== Proteome of extracellular vesicles isolated from human carotid endarterectomy tissue (1 to 132 of 1063) ==

Carotid artery specimens removed at endarterectomy were divided into the most diseased plaque zone and adjacent marginal tissue. Extracellular vesicles were released from the tissue by collagenase digestion and purified by size exclusion chromatography and density gradient ultracentrifugation before label-free proteomics. Specimens came from patients with and without recent neurological symptoms, and all of them are combined here.

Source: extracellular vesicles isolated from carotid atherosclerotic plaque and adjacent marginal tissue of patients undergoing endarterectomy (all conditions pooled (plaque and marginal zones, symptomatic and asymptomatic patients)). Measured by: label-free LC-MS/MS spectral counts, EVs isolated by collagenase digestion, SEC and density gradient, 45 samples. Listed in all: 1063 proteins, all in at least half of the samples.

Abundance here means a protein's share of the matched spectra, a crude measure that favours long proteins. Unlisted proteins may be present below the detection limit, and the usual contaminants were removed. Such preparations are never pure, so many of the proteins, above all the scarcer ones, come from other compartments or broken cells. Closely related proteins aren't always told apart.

{"symbol": "COL6A3", "name": "Collagen alpha-3(VI) chain", "amount (%)": 3, "detected in": "45/45", "annotated in": "secreted and extracellular space"}
{"symbol": "APOB", "name": "Apolipoprotein B-100", "amount (%)": 3, "detected in": "45/45", "annotated in": "cytoplasm and secreted"}
{"symbol": "AHNAK", "name": "Neuroblast differentiation-associated protein AHNAK", "amount (%)": 2, "detected in": "45/45", "annotated in": "nucleus"}
{"symbol": "ANXA6", "name": "Annexin A6", "amount (%)": 1.2, "detected in": "45/45", "annotated in": "cytoplasm and melanosome"}
{"symbol": "ALB", "name": "Albumin", "amount (%)": 1.2, "detected in": "45/45", "annotated in": "secreted"}
{"symbol": "FLNA", "name": "Filamin-A", "amount (%)": 1.1, "detected in": "45/45", "annotated in": "cytoplasm and cell cortex"}
{"symbol": "MYH10", "name": "Myosin-10", "amount (%)": 0.97, "detected in": "45/45", "annotated in": "cell projection and lamellipodium"}
{"symbol": "COL6A1", "name": "Collagen alpha-1(VI) chain", "amount (%)": 0.96, "detected in": "45/45", "annotated in": "secreted and extracellular space"}
{"symbol": "A2M", "name": "Alpha-2-macroglobulin", "amount (%)": 0.95, "detected in": "45/45", "annotated in": "secreted"}
{"symbol": "ANXA2", "name": "Annexin A2", "amount (%)": 0.91, "detected in": "45/45", "annotated in": "secreted and extracellular space"}
{"symbol": "ACTB", "name": "Actin, cytoplasmic 1", "amount (%)": 0.9, "detected in": "45/45", "annotated in": "cytoplasm and cytoskeleton"}
{"symbol": "MYH11", "name": "Myosin-11", "amount (%)": 0.89, "detected in": "45/45", "annotated in": "melanosome"}
{"symbol": "MYOF", "name": "Myoferlin", "amount (%)": 0.86, "detected in": "45/45", "annotated in": "cell membrane and nucleus"}
{"symbol": "C3", "name": "Complement C3", "amount (%)": 0.82, "detected in": "45/45", "annotated in": "secreted and cell surface"}
{"symbol": "ANXA5", "name": "Annexin A5", "amount (%)": 0.79, "detected in": "45/45", "annotated in": ""}
{"symbol": "COL6A2", "name": "Collagen alpha-2(VI) chain", "amount (%)": 0.69, "detected in": "45/45", "annotated in": "secreted and extracellular space"}
{"symbol": "APOA1", "name": "Apolipoprotein A-I", "amount (%)": 0.67, "detected in": "45/45", "annotated in": "secreted"}
{"symbol": "LRP1", "name": "Prolow-density lipoprotein receptor-related protein 1", "amount (%)": 0.65, "detected in": "45/45", "annotated in": "cell membrane and membrane"}
{"symbol": "C5", "name": "Complement C5", "amount (%)": 0.6, "detected in": "45/45", "annotated in": "secreted and target cell membrane"}
{"symbol": "FN1", "name": "Fibronectin", "amount (%)": 0.57, "detected in": "45/45", "annotated in": "secreted and extracellular space"}
{"symbol": "MFGE8", "name": "Lactadherin", "amount (%)": 0.56, "detected in": "45/45", "annotated in": "membrane and secreted"}
{"symbol": "MYH9", "name": "Myosin-9", "amount (%)": 0.56, "detected in": "45/45", "annotated in": "cytoplasm and cytoskeleton"}
{"symbol": "VIM", "name": "Vimentin", "amount (%)": 0.54, "detected in": "45/45", "annotated in": "cytoplasm and cytoskeleton"}
{"symbol": "ANXA1", "name": "Annexin A1", "amount (%)": 0.51, "detected in": "45/45", "annotated in": "nucleus and cytoplasm"}
{"symbol": "ITGB1", "name": "Integrin beta-1", "amount (%)": 0.51, "detected in": "45/45", "annotated in": "cell membrane and cell projection"}
{"symbol": "CLU", "name": "Clusterin", "amount (%)": 0.5, "detected in": "45/45", "annotated in": "secreted and cytoplasm"}
{"symbol": "ANXA4", "name": "Annexin A4", "amount (%)": 0.5, "detected in": "45/45", "annotated in": "zymogen granule membrane"}
{"symbol": "HBB", "name": "Hemoglobin subunit beta", "amount (%)": 0.5, "detected in": "45/45", "annotated in": ""}
{"symbol": "ATP1A1", "name": "Sodium/potassium-transporting ATPase subunit alpha-1", "amount (%)": 0.5, "detected in": "45/45", "annotated in": "cell membrane and basolateral cell membrane"}
{"symbol": "AOC3", "name": "Amine oxidase [copper-containing] 3", "amount (%)": 0.5, "detected in": "45/45", "annotated in": "cell membrane"}
{"symbol": "HBA1", "name": "Hemoglobin subunit alpha", "amount (%)": 0.49, "detected in": "45/45", "annotated in": ""}
{"symbol": "ITGA1", "name": "Integrin alpha-1", "amount (%)": 0.48, "detected in": "45/45", "annotated in": "membrane"}
{"symbol": "VCL", "name": "Vinculin", "amount (%)": 0.48, "detected in": "45/45", "annotated in": "cell membrane and cell junction"}
{"symbol": "LAMA5", "name": "Laminin subunit alpha-5", "amount (%)": 0.47, "detected in": "45/45", "annotated in": "secreted and extracellular space"}
{"symbol": "APOA4", "name": "Apolipoprotein A-IV", "amount (%)": 0.47, "detected in": "45/45", "annotated in": "secreted"}
{"symbol": "ACTN4", "name": "Alpha-actinin-4", "amount (%)": 0.45, "detected in": "45/45", "annotated in": "nucleus and cytoplasm"}
{"symbol": "ANPEP", "name": "Aminopeptidase N", "amount (%)": 0.44, "detected in": "45/45", "annotated in": "cell membrane"}
{"symbol": "ITGAV", "name": "Integrin alpha-V", "amount (%)": 0.43, "detected in": "45/45", "annotated in": "cell membrane and cell junction"}
{"symbol": "APOE", "name": "Apolipoprotein E", "amount (%)": 0.43, "detected in": "45/45", "annotated in": "secreted and extracellular space"}
{"symbol": "VCAN", "name": "Versican core protein", "amount (%)": 0.42, "detected in": "45/45", "annotated in": "secreted and extracellular space"}
{"symbol": "C4B", "name": "Complement C4-B", "amount (%)": 0.41, "detected in": "45/45", "annotated in": "secreted and synapse"}
{"symbol": "PKM", "name": "Pyruvate kinase PKM", "amount (%)": 0.41, "detected in": "45/45", "annotated in": "cytoplasm and nucleus"}
{"symbol": "FGB", "name": "Fibrinogen beta chain", "amount (%)": 0.4, "detected in": "45/45", "annotated in": "secreted"}
{"symbol": "LAMB2", "name": "Laminin subunit beta-2", "amount (%)": 0.4, "detected in": "45/45", "annotated in": "secreted and extracellular space"}
{"symbol": "MVP", "name": "Major vault protein", "amount (%)": 0.4, "detected in": "45/45", "annotated in": "cytoplasm and nucleus"}
{"symbol": "SERPINA1", "name": "Alpha-1-antitrypsin", "amount (%)": 0.4, "detected in": "45/45", "annotated in": "secreted and endoplasmic reticulum"}
{"symbol": "TLN1", "name": "Talin-1", "amount (%)": 0.39, "detected in": "44/45", "annotated in": "cell projection and ruffle membrane"}
{"symbol": "ACTA2", "name": "Actin, aortic smooth muscle", "amount (%)": 0.39, "detected in": "45/45", "annotated in": "cytoplasm and cytoskeleton"}
{"symbol": "VTN", "name": "Vitronectin", "amount (%)": 0.38, "detected in": "45/45", "annotated in": "secreted and extracellular space"}
{"symbol": "HSP90B1", "name": "Endoplasmin", "amount (%)": 0.38, "detected in": "45/45", "annotated in": "endoplasmic reticulum and sarcoplasmic reticulum lumen"}
{"symbol": "CDH13", "name": "Cadherin-13", "amount (%)": 0.38, "detected in": "45/45", "annotated in": "cell membrane and cytoplasm"}
{"symbol": "MSN", "name": "Moesin", "amount (%)": 0.37, "detected in": "45/45", "annotated in": "cell membrane and cytoplasm"}
{"symbol": "IQGAP1", "name": "Ras GTPase-activating-like protein IQGAP1", "amount (%)": 0.36, "detected in": "45/45", "annotated in": "cell membrane and nucleus"}
{"symbol": "CACNA2D1", "name": "Voltage-dependent calcium channel subunit alpha-2/delta-1", "amount (%)": 0.36, "detected in": "45/45", "annotated in": "membrane and cell membrane"}
{"symbol": "LAMC1", "name": "Laminin subunit gamma-1", "amount (%)": 0.35, "detected in": "45/45", "annotated in": "secreted and extracellular space"}
{"symbol": "C9", "name": "Complement component C9", "amount (%)": 0.35, "detected in": "45/45", "annotated in": "secreted and target cell membrane"}
{"symbol": "MYO1D", "name": "Unconventional myosin-Id", "amount (%)": 0.35, "detected in": "45/45", "annotated in": "cytoplasm and perikaryon"}
{"symbol": "P0DOX5", "name": "Immunoglobulin gamma-1 heavy chain", "amount (%)": 0.35, "detected in": "45/45", "annotated in": "secreted and cell membrane"}
{"symbol": "MCAM", "name": "Cell surface glycoprotein MUC18", "amount (%)": 0.34, "detected in": "45/45", "annotated in": "membrane"}
{"symbol": "TGFBI", "name": "Transforming growth factor-beta-induced protein ig-h3", "amount (%)": 0.33, "detected in": "45/45", "annotated in": "secreted and extracellular space"}
{"symbol": "CLTC", "name": "Clathrin heavy chain 1", "amount (%)": 0.32, "detected in": "45/45", "annotated in": "cytoplasmic vesicle membrane and membrane"}
{"symbol": "HSPA5", "name": "Endoplasmic reticulum chaperone BiP", "amount (%)": 0.32, "detected in": "45/45", "annotated in": "endoplasmic reticulum and melanosome"}
{"symbol": "ANXA11", "name": "Annexin A11", "amount (%)": 0.32, "detected in": "45/45", "annotated in": "cytoplasm and melanosome"}
{"symbol": "P0DOX7", "name": "Immunoglobulin kappa light chain", "amount (%)": 0.31, "detected in": "45/45", "annotated in": "secreted and cell membrane"}
{"symbol": "TF", "name": "Serotransferrin", "amount (%)": 0.31, "detected in": "45/45", "annotated in": "secreted"}
{"symbol": "FGG", "name": "Fibrinogen gamma chain", "amount (%)": 0.3, "detected in": "45/45", "annotated in": "secreted"}
{"symbol": "TAGLN", "name": "Transgelin", "amount (%)": 0.3, "detected in": "45/45", "annotated in": "cytoplasm"}
{"symbol": "GNAI2", "name": "Guanine nucleotide-binding protein G(i) subunit alpha-2", "amount (%)": 0.29, "detected in": "45/45", "annotated in": "cytoplasm and cytoskeleton"}
{"symbol": "IGHM", "name": "Immunoglobulin heavy constant mu", "amount (%)": 0.29, "detected in": "45/45", "annotated in": "secreted and cell membrane"}
{"symbol": "POSTN", "name": "Periostin", "amount (%)": 0.29, "detected in": "45/45", "annotated in": "Golgi and secreted"}
{"symbol": "FGA", "name": "Fibrinogen alpha chain", "amount (%)": 0.29, "detected in": "45/45", "annotated in": "secreted"}
{"symbol": "SLC4A1", "name": "Band 3 anion transport protein", "amount (%)": 0.29, "detected in": "45/45", "annotated in": "cell membrane and basolateral cell membrane"}
{"symbol": "P4HB", "name": "Protein disulfide-isomerase", "amount (%)": 0.28, "detected in": "45/45", "annotated in": "endoplasmic reticulum and melanosome"}
{"symbol": "GAPDH", "name": "Glyceraldehyde-3-phosphate dehydrogenase", "amount (%)": 0.28, "detected in": "45/45", "annotated in": "cytoplasm and cytosol"}
{"symbol": "NT5E", "name": "5'-nucleotidase", "amount (%)": 0.27, "detected in": "45/45", "annotated in": "cell membrane"}
{"symbol": "ENO1", "name": "Alpha-enolase", "amount (%)": 0.27, "detected in": "45/45", "annotated in": "cytoplasm and cell membrane"}
{"symbol": "MYL9", "name": "Myosin regulatory light polypeptide 9", "amount (%)": 0.26, "detected in": "45/45", "annotated in": "cytoplasm and cytoskeleton"}
{"symbol": "CP", "name": "Ceruloplasmin", "amount (%)": 0.26, "detected in": "45/45", "annotated in": "secreted"}
{"symbol": "GSN", "name": "Gelsolin", "amount (%)": 0.26, "detected in": "45/45", "annotated in": "cytoplasm and cytoskeleton"}
{"symbol": "HSPG2", "name": "Basement membrane-specific heparan sulfate proteoglycan core protein", "amount (%)": 0.26, "detected in": "45/45", "annotated in": "secreted and extracellular space"}
{"symbol": "HSPA8", "name": "Heat shock cognate 71 kDa protein", "amount (%)": 0.26, "detected in": "45/45", "annotated in": "cytoplasm and melanosome"}
{"symbol": "HSPA1A", "name": "Heat shock 70 kDa protein 1A", "amount (%)": 0.26, "detected in": "45/45", "annotated in": "cytoplasm and nucleus"}
{"symbol": "CYB5R3", "name": "NADH-cytochrome b5 reductase 3", "amount (%)": 0.25, "detected in": "45/45", "annotated in": "endoplasmic reticulum and mitochondrion"}
{"symbol": "HSP90AA1", "name": "Heat shock protein HSP 90-alpha", "amount (%)": 0.25, "detected in": "45/45", "annotated in": "nucleus and cytoplasm"}
{"symbol": "ITGA8", "name": "Integrin alpha-8", "amount (%)": 0.25, "detected in": "45/45", "annotated in": "membrane and cell membrane"}
{"symbol": "CANX", "name": "Calnexin", "amount (%)": 0.25, "detected in": "45/45", "annotated in": "endoplasmic reticulum and mitochondrion"}
{"symbol": "HP", "name": "Haptoglobin", "amount (%)": 0.25, "detected in": "45/45", "annotated in": "secreted"}
{"symbol": "MYL6", "name": "Myosin light polypeptide 6", "amount (%)": 0.24, "detected in": "45/45", "annotated in": ""}
{"symbol": "CALR", "name": "Calreticulin", "amount (%)": 0.24, "detected in": "45/45", "annotated in": "endoplasmic reticulum and cytoplasm"}
{"symbol": "APCS", "name": "Serum amyloid P-component", "amount (%)": 0.24, "detected in": "45/45", "annotated in": "secreted"}
{"symbol": "UBC", "name": "Polyubiquitin-C", "amount (%)": 0.24, "detected in": "45/45", "annotated in": "cytoplasm and nucleus"}
{"symbol": "RRAS", "name": "Ras-related protein R-Ras", "amount (%)": 0.24, "detected in": "45/45", "annotated in": "cell membrane"}
{"symbol": "LGALS3BP", "name": "Galectin-3-binding protein", "amount (%)": 0.23, "detected in": "45/45", "annotated in": "secreted and extracellular space"}
{"symbol": "PDIA3", "name": "Protein disulfide-isomerase A3", "amount (%)": 0.23, "detected in": "43/45", "annotated in": "endoplasmic reticulum and melanosome"}
{"symbol": "IGHG2", "name": "Immunoglobulin heavy constant gamma 2", "amount (%)": 0.22, "detected in": "45/45", "annotated in": "secreted and cell membrane"}
{"symbol": "TUBB", "name": "Tubulin beta chain", "amount (%)": 0.22, "detected in": "45/45", "annotated in": "cytoplasm and cytoskeleton"}
{"symbol": "STOM", "name": "Stomatin", "amount (%)": 0.22, "detected in": "45/45", "annotated in": "cell membrane and cytoplasm"}
{"symbol": "RPN1", "name": "Dolichyl-diphosphooligosaccharide--protein glycosyltransferase subunit 1", "amount (%)": 0.22, "detected in": "43/45", "annotated in": "endoplasmic reticulum and melanosome"}
{"symbol": "EDIL3", "name": "EGF-like repeat and discoidin I-like domain-containing protein 3", "amount (%)": 0.21, "detected in": "45/45", "annotated in": "secreted"}
{"symbol": "ATP2B4", "name": "Plasma membrane calcium-transporting ATPase 4", "amount (%)": 0.21, "detected in": "45/45", "annotated in": "cell membrane and cell projection"}
{"symbol": "PTPRC", "name": "Receptor-type tyrosine-protein phosphatase C", "amount (%)": 0.21, "detected in": "45/45", "annotated in": "cell membrane and membrane raft"}
{"symbol": "HTRA1", "name": "Serine protease HTRA1", "amount (%)": 0.21, "detected in": "45/45", "annotated in": "cell membrane and secreted"}
{"symbol": "EEF1A1", "name": "Elongation factor 1-alpha 1", "amount (%)": 0.21, "detected in": "45/45", "annotated in": "cytoplasm and nucleus"}
{"symbol": "CTSD", "name": "Cathepsin D", "amount (%)": 0.21, "detected in": "45/45", "annotated in": "lysosome and melanosome"}
{"symbol": "PLS3", "name": "Plastin-3", "amount (%)": 0.2, "detected in": "45/45", "annotated in": "cytoplasm"}
{"symbol": "PTGIS", "name": "Prostacyclin synthase", "amount (%)": 0.2, "detected in": "43/45", "annotated in": "endoplasmic reticulum"}
{"symbol": "H4C1", "name": "Histone H4", "amount (%)": 0.2, "detected in": "44/45", "annotated in": "nucleus and chromosome"}
{"symbol": "ITGB2", "name": "Integrin beta-2", "amount (%)": 0.2, "detected in": "45/45", "annotated in": "cell membrane and membrane raft"}
{"symbol": "NIBAN1", "name": "Protein Niban 1", "amount (%)": 0.2, "detected in": "43/45", "annotated in": "cytoplasm and membrane"}
{"symbol": "MYO1C", "name": "Unconventional myosin-Ic", "amount (%)": 0.19, "detected in": "45/45", "annotated in": "cytoplasm and nucleus"}
{"symbol": "PRDX1", "name": "Peroxiredoxin-1", "amount (%)": 0.19, "detected in": "45/45", "annotated in": "cytoplasm and melanosome"}
{"symbol": "ACTN1", "name": "Alpha-actinin-1", "amount (%)": 0.19, "detected in": "45/45", "annotated in": "cytoplasm and cytoskeleton"}
{"symbol": "YWHAE", "name": "14-3-3 protein epsilon", "amount (%)": 0.19, "detected in": "45/45", "annotated in": "nucleus and cytoplasm"}
{"symbol": "MAMDC2", "name": "MAM domain-containing protein 2", "amount (%)": 0.19, "detected in": "44/45", "annotated in": "secreted and extracellular space"}
{"symbol": "TUBA1B", "name": "Tubulin alpha-1B chain", "amount (%)": 0.18, "detected in": "45/45", "annotated in": "cytoplasm and cytoskeleton"}
{"symbol": "PGK1", "name": "Phosphoglycerate kinase 1", "amount (%)": 0.18, "detected in": "45/45", "annotated in": "cytoplasm and cytosol"}
{"symbol": "ITIH2", "name": "Inter-alpha-trypsin inhibitor heavy chain H2", "amount (%)": 0.18, "detected in": "45/45", "annotated in": "secreted"}
{"symbol": "ITGA3", "name": "Integrin alpha-3", "amount (%)": 0.18, "detected in": "45/45", "annotated in": "cell membrane and cell projection"}
{"symbol": "NUCB1", "name": "Nucleobindin-1", "amount (%)": 0.18, "detected in": "43/45", "annotated in": "Golgi and cytoplasm"}
{"symbol": "ALCAM", "name": "CD166 antigen", "amount (%)": 0.18, "detected in": "45/45", "annotated in": "cell membrane and cell projection"}
{"symbol": "RAB1A", "name": "Ras-related protein Rab-1A", "amount (%)": 0.18, "detected in": "45/45", "annotated in": "Golgi and endoplasmic reticulum"}
{"symbol": "LAMP1", "name": "Lysosome-associated membrane glycoprotein 1", "amount (%)": 0.18, "detected in": "45/45", "annotated in": "lysosome and endosome membrane"}
{"symbol": "PRELP", "name": "Prolargin", "amount (%)": 0.17, "detected in": "45/45", "annotated in": "secreted and extracellular space"}
{"symbol": "LDHA", "name": "L-lactate dehydrogenase A chain", "amount (%)": 0.17, "detected in": "45/45", "annotated in": "cytoplasm"}
{"symbol": "RAB11B", "name": "Ras-related protein Rab-11B", "amount (%)": 0.17, "detected in": "45/45", "annotated in": "recycling endosome membrane and cytoplasmic vesicle"}
{"symbol": "ITIH4", "name": "Inter-alpha-trypsin inhibitor heavy chain H4", "amount (%)": 0.17, "detected in": "45/45", "annotated in": "secreted"}
{"symbol": "ITGA7", "name": "Integrin alpha-7", "amount (%)": 0.17, "detected in": "45/45", "annotated in": "membrane"}
{"symbol": "PLTP", "name": "Phospholipid transfer protein", "amount (%)": 0.17, "detected in": "45/45", "annotated in": "secreted and nucleus"}
{"symbol": "WDR1", "name": "WD repeat-containing protein 1", "amount (%)": 0.17, "detected in": "45/45", "annotated in": "cytoplasm and cytoskeleton"}
{"symbol": "LNPEP", "name": "Leucyl-cystinyl aminopeptidase", "amount (%)": 0.17, "detected in": "42/45", "annotated in": "cell membrane and secreted"}
{"symbol": "HSPB1", "name": "Heat shock protein beta-1", "amount (%)": 0.17, "detected in": "45/45", "annotated in": "cytoplasm and nucleus"}
{"symbol": "GNB2", "name": "Guanine nucleotide-binding protein G(I)/G(S)/G(T) subunit beta-2", "amount (%)": 0.17, "detected in": "45/45", "annotated in": "cytoplasm and perinuclear region"}

Several annexins (A1, A2, A4, A5, A6), lactadherin, integrins and myoferlin rank high, which is typical of membrane vesicles. Apolipoproteins B-100, A-I, A-IV and E, albumin, complement and hemoglobin are also prominent. Lipoprotein particles and plasma proteins overlap vesicles in size and density and often co-purify with them, so not all of these need be vesicle cargo. The collagen VI alpha-3 chain sits at the very top, and the alpha-1 and alpha-2 chains also rank high, reflecting the matrix the vesicles were digested out of. The 45 samples are paired plaque and marginal zones from about 23 patients, so they come from fewer individuals than the sample count suggests.